# TG 12:0_14:0_18:1

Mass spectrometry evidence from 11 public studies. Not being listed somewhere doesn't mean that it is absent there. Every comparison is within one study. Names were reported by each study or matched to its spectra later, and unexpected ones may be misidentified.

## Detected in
blood plasma (Homo sapiens) | 2 studies
bone (Homo sapiens) | 1 study
A375 cells (Homo sapiens) | 1 study
HCT116 spheroids (Homo sapiens) | 1 study
HT-29 spheroids (Homo sapiens) | 1 study
MIA PaCa-2 cells (Homo sapiens) | 1 study
PANC-1 cells (Homo sapiens) | 1 study
blood (Homo sapiens) | 1 study
Hep3B cells (Homo sapiens) | 1 study
white adipose tissue (Homo sapiens) | 1 study
brown adipose tissue (Mus musculus) | 1 study
skeletal muscle (Mus musculus) | 1 study
white adipose tissue (Mus musculus) | 1 study
retina (Mus musculus) | 1 study